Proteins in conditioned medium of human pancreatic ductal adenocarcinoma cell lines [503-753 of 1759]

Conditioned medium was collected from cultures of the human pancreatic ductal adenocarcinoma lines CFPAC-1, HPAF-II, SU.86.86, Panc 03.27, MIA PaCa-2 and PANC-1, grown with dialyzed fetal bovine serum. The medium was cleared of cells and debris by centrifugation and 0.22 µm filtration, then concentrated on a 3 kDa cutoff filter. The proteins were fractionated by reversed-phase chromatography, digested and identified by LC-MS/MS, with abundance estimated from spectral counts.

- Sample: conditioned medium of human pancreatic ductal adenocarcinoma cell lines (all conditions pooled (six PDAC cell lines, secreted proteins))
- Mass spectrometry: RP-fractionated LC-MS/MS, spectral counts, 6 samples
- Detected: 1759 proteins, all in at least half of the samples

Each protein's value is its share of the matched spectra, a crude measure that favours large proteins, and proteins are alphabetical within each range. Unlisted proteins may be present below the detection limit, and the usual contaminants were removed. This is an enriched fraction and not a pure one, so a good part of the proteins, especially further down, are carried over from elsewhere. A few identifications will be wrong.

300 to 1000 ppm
symbol	accession	name	annotated_in
ACAT2	Q9BWD1	Acetyl-CoA acetyltransferase, cytosolic	cytoplasm and cytosol
AZGP1	P25311	Zinc-alpha-2-glycoprotein	secreted
CARS1	P49589	Cysteine--tRNA ligase, cytoplasmic	cytoplasm
CD9	P21926	CD9 antigen	cell membrane and membrane
CUTA	O60888	Protein CutA	
MMP1	P03956	Interstitial collagenase	secreted and extracellular space
OCLN	Q16625	Occludin	cell membrane and cell junction
PCBP1	Q15365	Poly(rC)-binding protein 1	nucleus and cytoplasm
PLS3	P13797	Plastin-3	cytoplasm
RAB2A	P61019	Ras-related protein Rab-2A	endoplasmic reticulum and melanosome
RBBP4	Q09028	Histone-binding protein RBBP4	nucleus and chromosome
TFPI	P10646	Tissue factor pathway inhibitor	secreted and microsome membrane
ZMPSTE24	O75844	CAAX prenyl protease 1 homolog	endoplasmic reticulum and nucleus

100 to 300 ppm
gene_name	accession	protein_name	annotated_in
ABCC1	P33527	Multidrug resistance-associated protein 1	cell membrane and basolateral cell membrane
ACE	P12821	Angiotensin-converting enzyme	cell membrane and cytoplasm
ACSL3	O95573	Fatty acid CoA ligase Acsl3	mitochondrion and peroxisome
ACSL5	Q9ULC5	Long-chain-fatty-acid--CoA ligase 5	mitochondrion and endoplasmic reticulum
ADAM15	Q13444	Disintegrin and metalloproteinase domain-containing protein 15	endomembrane system and cell junction
AGA	P20933	N(4)-(beta-N-acetylglucosaminyl)-L-asparaginase	lysosome
AHSA1	O95433	Activator of 90 kDa heat shock protein ATPase homolog 1	cytoplasm and cytosol
AIFM1	O95831	Apoptosis-inducing factor 1, mitochondrial	mitochondrion and cytoplasm
AIMP1	Q12904	Aminoacyl tRNA synthase complex-interacting multifunctional protein 1	nucleus and cytoplasm
AKR1A1	P14550	Aldo-keto reductase family 1 member A1	cytoplasm and cytosol
AKR1B1	P15121	Aldo-keto reductase family 1 member B1	cytoplasm
ALDH1A3	P47895	Retinaldehyde dehydrogenase 3	cytoplasm
ALYREF	Q86V81	THO complex subunit 4	nucleus and cytoplasm
AMIGO2	Q86SJ2	Amphoterin-induced protein 2	cell membrane and nucleus
ANO6	Q4KMQ2	Anoctamin-6	cell membrane
ANP32B	Q92688	Acidic leucine-rich nuclear phosphoprotein 32 family member B	nucleus and cytoplasm
ANXA4	P09525	Annexin A4	zymogen granule membrane
ANXA6	P08133	Annexin A6	cytoplasm and melanosome
AP2A2	O94973	AP-2 complex subunit alpha-2	cell membrane and membrane
APEH	P13798	Acylamino-acid-releasing enzyme	cytoplasm
APEX1	P27695	DNA repair nuclease/redox regulator APEX1	nucleus and nucleolus
API5	Q9BZZ5	Apoptosis inhibitor 5	nucleus and cytoplasm
ARHGAP1	Q07960	Rho GTPase-activating protein 1	cytoplasm
ARHGDIB	P52566	Rho GDP-dissociation inhibitor 2	cytoplasm and cytosol
ATP2B1	P20020	Plasma membrane calcium-transporting ATPase 1	cell membrane and basolateral cell membrane
BAIAP2L1	Q9UHR4	BAR/IMD domain-containing adapter protein 2-like 1	cytoplasm and cytoskeleton
BCAP31	P51572	B-cell receptor-associated protein 31	endoplasmic reticulum
BST2	Q10589	Bone marrow stromal antigen 2	Golgi and cell membrane
BZW1	Q7L1Q6	eIF5-mimic protein 2	
C1QBP	Q07021	Complement component 1 Q subcomponent-binding protein, mitochondrial	mitochondrion and nucleus
CAPRIN1	Q14444	Caprin-1	cytoplasm and cytoplasmic ribonucleoprotein granule
CBX1	P83916	Chromobox protein homolog 1	nucleus
CCT6A	P40227	T-complex protein 1 subunit zeta	cytoplasm
CCT7	Q99832	T-complex protein 1 subunit eta	cytoplasm
CDC37	Q16543	Hsp90 co-chaperone Cdc37	cytoplasm
CDC42	P60953	Cell division control protein 42 homolog	cell membrane and cytoplasm
CDV3	Q9UKY7	Protein CDV3 homolog	cytoplasm
CEACAM5	M0QX98	Isoform of P06731, Carcinoembryonic antigen-related cell adhesion molecule 5	
CGREF1	Q99674	Cell growth regulator with EF hand domain protein 1	secreted
CHID1	Q9BWS9	Chitinase domain-containing protein 1	secreted and lysosome
CIRBP	Q14011	Cold-inducible RNA-binding protein	nucleus and nucleoplasm
CLIC4	Q9Y696	Chloride intracellular channel protein 4	cytoplasm and cytoskeleton
CLTA	P09496	Clathrin light chain A	cytoplasmic vesicle membrane and membrane
CNNM4	Q6P4Q7	Metal transporter CNNM4	cell membrane
COL4A2	P08572	Collagen alpha-2(IV) chain	secreted and extracellular space
COMT	P21964	Catechol O-methyltransferase	cytoplasm and cell membrane
COPA	P53621	Coatomer subunit alpha	cytoplasm and Golgi
CORO1B	Q9BR76	Coronin-1B	cytoplasm and cytoskeleton
CPNE1	Q99829	Copine-1	nucleus and cytoplasm
CRIM1	Q9NZV1	Cysteine-rich motor neuron 1 protein	secreted and cell membrane
CRKL	P46109	Crk-like protein	
CSF1	P09603	Macrophage colony-stimulating factor 1	cell membrane and secreted
CTNNB1	P35222	Catenin beta-1	cytoplasm and nucleus
CTSV	O60911	Cathepsin L2	lysosome
CUL4B	Q13620	Cullin-4B	cytoplasm and nucleus
CXCL16	Q9H2A7	C-X-C motif chemokine 16	cell membrane and secreted
CXCL5	P42830	C-X-C motif chemokine 5	secreted
DBNL	Q9UJU6	Drebrin-like protein	cytoplasm and cytoskeleton
DDAH1	O94760	N(G),N(G)-dimethylarginine dimethylaminohydrolase 1	
DDOST	P39656	Dolichyl-diphosphooligosaccharide--protein glycosyltransferase 48 kDa subunit	endoplasmic reticulum
DDX6	P26196	Probable ATP-dependent RNA helicase DDX6	cytoplasm and p-body
DIAPH1	O60610	Protein diaphanous homolog 1	cell membrane and cell projection
DMBT1	Q9UGM3	Scavenger receptor cysteine-rich domain-containing protein DMBT1	secreted
DSTN	P60981	Destrin	
ECHS1	P30084	Enoyl-CoA hydratase, mitochondrial	mitochondrion
ECM1	Q16610	Extracellular matrix protein 1	secreted and extracellular space
EFNB1	P98172	Ephrin-B1	cell membrane and membrane raft
EFNB2	P52799	Ephrin-B2	cell membrane and cell junction
EIF1	P41567	Eukaryotic translation initiation factor 1	cytoplasm
EIF2S2	P20042	Eukaryotic translation initiation factor 2 subunit 2	cytoplasm and cytosol
EIF3A	Q14152	Eukaryotic translation initiation factor 3 subunit A	cytoplasm
EIF3F	O00303	Eukaryotic translation initiation factor 3 subunit F	cytoplasm
EIF4A2	Q14240	Eukaryotic initiation factor 4A-II	
EIF4A3	P38919	Eukaryotic initiation factor 4A-III	nucleus and cytoplasm
EIF4B	P23588	Eukaryotic translation initiation factor 4B	
EIF5B	O60841	Eukaryotic translation initiation factor 5B	cytoplasm
EPHB4	P54760	Ephrin type-B receptor 4	cell membrane
EPS8	Q12929	Epidermal growth factor receptor kinase substrate 8	cytoplasm and cell cortex
ERH	P84090	Enhancer of rudimentary homolog	nucleus
ERMP1	Q7Z2K6	Endoplasmic reticulum metallopeptidase 1	endoplasmic reticulum
ETF1	P62495	Eukaryotic peptide chain release factor subunit 1	cytoplasm
FCGBP	Q9Y6R7	IgGFc-binding protein	secreted
FH	P07954	Fumarate hydratase, mitochondrial	mitochondrion and cytoplasm
G3BP1	Q13283	Ras GTPase-activating protein-binding protein 1	cytoplasm and cytosol
GALNT5	Q7Z7M9	Polypeptide N-acetylgalactosaminyltransferase 5	Golgi
GCN1	Q92616	Stalled ribosome sensor GCN1	cytoplasm
GLB1	P16278	Beta-galactosidase	lysosome and cytoplasm
GLRX3	O76003	Glutaredoxin-3	cytoplasm and cytosol
GM2A	P17900	Ganglioside GM2 activator	lysosome
GMPS	P49915	GMP synthase [glutamine-hydrolyzing]	cytoplasm and cytosol
GNS	P15586	N-acetylglucosamine-6-sulfatase	lysosome
GOT2	P00505	Aspartate aminotransferase, mitochondrial	mitochondrion and cell membrane
GSS	P48637	Glutathione synthetase	
GSTO1	P78417	Glutathione S-transferase omega-1	cytoplasm and cytosol
HARS1	P12081	Histidine--tRNA ligase, cytoplasmic	cytoplasm
HK1	P19367	Hexokinase-1	mitochondrion and cytoplasm
HLA-E	P13747	HLA class I histocompatibility antigen, alpha chain E	cell membrane and Golgi
HMGB3	O15347	High mobility group protein B3	nucleus and chromosome
HNRNPA3	P51991	Heterogeneous nuclear ribonucleoprotein A3	nucleus
HNRNPM	P52272	Heterogeneous nuclear ribonucleoprotein M	nucleus and nucleolus
HSP90AB4P	Q58FF6	Putative heat shock protein HSP 90-beta 4	cytoplasm
HSPA13	P48723	Heat shock 70 kDa protein 13	microsome and endoplasmic reticulum
IFITM1	P13164	Interferon-induced transmembrane protein 1	cell membrane and lysosome
IGFBP4	P22692	Insulin-like growth factor-binding protein 4	secreted
IGSF8	Q969P0	Immunoglobulin superfamily member 8	cell membrane
IMPA1	P29218	Inositol monophosphatase 1	cytoplasm
ITGA5	P08648	Integrin alpha-5	cell membrane and cell junction
JPT1	Q9UK76	Jupiter microtubule associated homolog 1	nucleus and cytoplasm
JPT2	Q9H910	Jupiter microtubule associated homolog 2	cytoplasm and nucleus
KHDRBS1	Q07666	KH domain-containing, RNA-binding, signal transduction-associated protein 1	nucleus and cytoplasm
KPNA2	P52292	Importin subunit alpha-1	cytoplasm and nucleus
KPNA4	O00629	Importin subunit alpha-3	cytoplasm and nucleus
KTN1	Q86UP2	Kinectin	endoplasmic reticulum
LAD1	O00515	Ladinin-1	secreted and extracellular space
LARS1	Q9P2J5	Leucine--tRNA ligase, cytoplasmic	cytoplasm
LCP1	P13796	Plastin-2	cytoplasm and cytoskeleton
LIMA1	Q9UHB6	LIM domain and actin-binding protein 1	cytoplasm and cell junction
LIPH	Q8WWY8	Lipase member H	secreted and cell membrane
LOXL2	Q9Y4K0	Lysyl oxidase homolog 2	secreted and extracellular space
LRG1	P02750	Leucine-rich alpha-2-glycoprotein	secreted
LRRFIP1	Q32MZ4	Leucine-rich repeat flightless-interacting protein 1	nucleus and cytoplasm
LTBP2	Q14767	Latent-transforming growth factor beta-binding protein 2	secreted and extracellular space
LTBP3	Q9NS15	Latent-transforming growth factor beta-binding protein 3	secreted and extracellular space
MACF1	Q9UPN3	Microtubule-actin cross-linking factor 1, isoforms 1/2/3/4/5	cytoplasm and cytoskeleton
MAN1B1	Q9UKM7	Endoplasmic reticulum mannosyl-oligosaccharide 1,2-alpha-mannosidase	endoplasmic reticulum
MANSC1	Q9H8J5	MANSC domain-containing protein 1	membrane
MAP4	E7EVA0	Isoform of P27816, Microtubule-associated protein	
MAPRE1	Q15691	Microtubule-associated protein RP/EB family member 1	cytoplasm and cytoskeleton
MARCKS	P29966	Myristoylated alanine-rich C-kinase substrate	cell membrane and cytoplasm
MARS1	P56192	Methionine--tRNA ligase, cytoplasmic	cytoplasm and cytosol
MATR3	P43243	Matrin-3	nucleus
MDK	P21741	Midkine	secreted
ME1	P48163	NADP-dependent malic enzyme	cytoplasm
MKI67	P46013	Proliferation marker protein Ki-67	chromosome and nucleus
MMP14	P50281	Matrix metalloproteinase-14	cell membrane and melanosome
MRC2	Q9UBG0	C-type mannose receptor 2	membrane
MSLN	Q13421	Mesothelin	cell membrane and Golgi
MT-CO2	P00403	Cytochrome c oxidase subunit 2	mitochondrion
MVP	Q14764	Major vault protein	cytoplasm and nucleus
MYADM	Q96S97	Myeloid-associated differentiation marker	membrane
MYH14	Q7Z406	Myosin-14	
NAPRT	Q6XQN6	Nicotinate phosphoribosyltransferase	cytoplasm and cytosol
NARS1	O43776	Asparagine--tRNA ligase, cytoplasmic	cytoplasm
NHERF1	O14745	Na(+)/H(+) exchange regulatory cofactor NHE-RF1	cytoplasm and apical cell membrane
NIBAN2	Q96TA1	Protein Niban 2	cytoplasm and cytosol
NOMO3	P69849	BOS complex subunit NOMO3	endoplasmic reticulum
NQO1	P15559	NAD(P)H dehydrogenase [quinone] 1	cytoplasm and cytosol
NRDC	O43847	Nardilysin	mitochondrion and cell projection
NT5C2	P49902	Cytosolic purine 5'-nucleotidase	cytoplasm and cytosol
NUDC	Q9Y266	Nuclear migration protein nudC	cytoplasm and cytoskeleton
PABPC1	P11940	Polyadenylate-binding protein 1	cytoplasm and stress granule
PAK2	Q13177	Serine/threonine-protein kinase PAK 2	cytoplasm and nucleus
PCMT1	P22061	Protein-L-isoaspartate(D-aspartate) O-methyltransferase	cytoplasm and cytosol
PCYOX1	Q9UHG3	Prenylcysteine oxidase 1	lysosome
PDCD6IP	Q8WUM4	Programmed cell death 6-interacting protein	cytoplasm and cytosol
PDIA6	Q15084	Protein disulfide-isomerase A6	endoplasmic reticulum and cell membrane
PEPD	P12955	Xaa-Pro dipeptidase	
PFKL	P17858	ATP-dependent 6-phosphofructokinase, liver type	cytoplasm
PHB2	Q99623	Prohibitin-2	mitochondrion and cytoplasm
PHPT1	Q9NRX4	14 kDa phosphohistidine phosphatase	cytoplasm
PLBD2	Q8NHP8	Putative phospholipase B-like 2	lysosome
PLXNA1	Q9UIW2	Plexin-A1	cell membrane
PPIF	P30405	Peptidyl-prolyl cis-trans isomerase F, mitochondrial	mitochondrion
PPL	O60437	Periplakin	cell junction and desmosome
PPP1CC	P36873	Serine/threonine-protein phosphatase PP1-gamma catalytic subunit	cytoplasm and nucleus
PPT1	P50897	Palmitoyl-protein thioesterase 1	lysosome and secreted
PROM1	O43490	Prominin-1	apical cell membrane and cell projection
PROS1	P07225	Vitamin K-dependent protein S	secreted
PRPF8	Q6P2Q9	Pre-mRNA-processing-splicing factor 8	nucleus
PRSS8	Q16651	Prostasin	cell membrane and secreted
PSMA3	P25788	Proteasome subunit alpha type-3	cytoplasm and nucleus
PSMA7	O14818	Proteasome subunit alpha type-7	cytoplasm and nucleus
PSMB1	P20618	Proteasome subunit beta type-1	cytoplasm and nucleus
PSMD1	Q99460	26S proteasome non-ATPase regulatory subunit 1	
PSMD5	Q16401	26S proteasome non-ATPase regulatory subunit 5	
PSMD6	Q15008	26S proteasome non-ATPase regulatory subunit 6	
PTGR1	Q14914	Prostaglandin reductase 1	cytoplasm
PTK7	Q13308	Inactive tyrosine-protein kinase 7	membrane and cell junction
PTPRK	Q15262	Receptor-type tyrosine-protein phosphatase kappa	cell junction and adherens junction
RAB11A	P62491	Ras-related protein Rab-11A	cell membrane and endosome membrane
RAD23B	P54727	UV excision repair protein RAD23 homolog B	nucleus and cytoplasm
RANBP1	P43487	Ran-specific GTPase-activating protein	
RARRES1	P49788	Retinoic acid receptor responder protein 1	membrane and secreted
RBBP7	Q16576	Histone-binding protein RBBP7	nucleus
RCN1	Q15293	Reticulocalbin-1	endoplasmic reticulum
RPL5	P46777	Large ribosomal subunit protein uL18	cytoplasm and nucleus
RPS19	P39019	Small ribosomal subunit protein eS19	cytoplasm and nucleus
RPS5	P46782	Small ribosomal subunit protein uS7	cytoplasm and nucleus
RPS8	P62241	Small ribosomal subunit protein eS8	cytoplasm and membrane
RPSA	P08865	Small ribosomal subunit protein uS2	cell membrane and cytoplasm
S100A4	P26447	Protein S100-A4	secreted and nucleus
SACM1L	Q9NTJ5	Phosphatidylinositol-3-phosphatase SAC1	endoplasmic reticulum and Golgi
SCFD1	Q8WVM8	Sec1 family domain-containing protein 1	cytoplasm and endoplasmic reticulum
SDC1	P18827	Syndecan-1	membrane and secreted
SDCBP	O00560	Syntenin-1	cell junction and focal adhesion
SEC13	P55735	Protein SEC13 homolog	cytoplasmic vesicle and copii-coated vesicle membrane
SERBP1	Q8NC51	SERPINE1 mRNA-binding protein 1	cytoplasm and nucleus
SF1	Q15637	Splicing factor 1	nucleus
SF3B2	Q13435	Splicing factor 3B subunit 2	nucleus
SH3BGRL	O75368	Adapter SH3BGRL	cytoplasm and cytosol
SIAE	Q9HAT2	Sialate O-acetylesterase	lysosome and cytoplasm
SLC38A10	Q9HBR0	Solute carrier family 38 member 10	membrane
SLC44A1	Q8WWI5	Choline transporter-like protein 1	cell membrane and mitochondrion
SLC7A5	Q01650	Large neutral amino acids transporter small subunit 1	apical cell membrane and cell membrane
SND1	Q7KZF4	Staphylococcal nuclease domain-containing protein 1	cytoplasm and nucleus
SNRNP200	O75643	U5 small nuclear ribonucleoprotein 200 kDa helicase	nucleus
SNRPD2	P62316	Small nuclear ribonucleoprotein Sm D2	cytoplasm and cytosol
SPAG9	O60271	C-Jun-amino-terminal kinase-interacting protein 4	cytoplasm and perinuclear region
SRRM2	Q9UQ35	Serine/arginine repetitive matrix protein 2	nucleus
SRSF1	Q07955	Serine/arginine-rich splicing factor 1	cytoplasm and nucleus
ST13	P50502	Hsc70-interacting protein	cytoplasm
STAT1	P42224	Signal transducer and activator of transcription 1-alpha/beta	cytoplasm and nucleus
STAU1	O95793	Double-stranded RNA-binding protein Staufen homolog 1	cytoplasm and rough endoplasmic reticulum
STC2	O76061	Stanniocalcin-2	secreted
SYPL1	Q16563	Synaptophysin-like protein 1	cytoplasmic vesicle membrane and melanosome
TAP1	Q03518	Antigen peptide transporter 1	endoplasmic reticulum
TCIRG1	Q13488	V-type proton ATPase 116 kDa subunit a 3	membrane
TCOF1	Q13428	Treacle protein	nucleus and nucleolus
TGFB2	P61812	Transforming growth factor beta-2 proprotein	secreted and extracellular space
THRAP3	Q9Y2W1	Thyroid hormone receptor-associated protein 3	nucleus and nucleoplasm
TKFC	Q3LXA3	Triokinase/FMN cyclase	
TNFRSF21	O75509	Tumor necrosis factor receptor superfamily member 21	cell membrane
TNPO3	Q9Y5L0	Transportin-3	nucleus and cytoplasm
TPM4	P67936	Tropomyosin alpha-4 chain	cytoplasm and cytoskeleton
TRAP1	Q12931	Heat shock protein 75 kDa, mitochondrial	mitochondrion
TUBA1C	Q9BQE3	Tubulin alpha-1C chain	cytoplasm and cytoskeleton
TUBB3	Q13509	Tubulin beta-3 chain	cytoplasm and cytoskeleton
TUBB6	Q9BUF5	Tubulin beta-6 chain	cytoplasm and cytoskeleton
TYMP	P19971	Thymidine phosphorylase	
UBE2L3	P68036	Ubiquitin-conjugating enzyme E2 L3	nucleus and cytoplasm
UBE2N	P61088	Ubiquitin-conjugating enzyme E2 N	nucleus and cytoplasm
UQCRC2	P22695	Cytochrome b-c1 complex subunit 2, mitochondrial	mitochondrion
USO1	O60763	General vesicular transport factor p115	cytoplasm and cytosol
VASN	Q6EMK4	Vasorin	membrane and secreted
VASP	P50552	Vasodilator-stimulated phosphoprotein	cytoplasm and cytoskeleton
VDAC3	Q9Y277	Non-selective voltage-gated ion channel VDAC3	mitochondrion and membrane
VNN1	O95497	Pantetheinase	cell membrane
ZG16B	Q96DA0	Pancreatic adenocarcinoma up-regulated factor	secreted and cytoplasm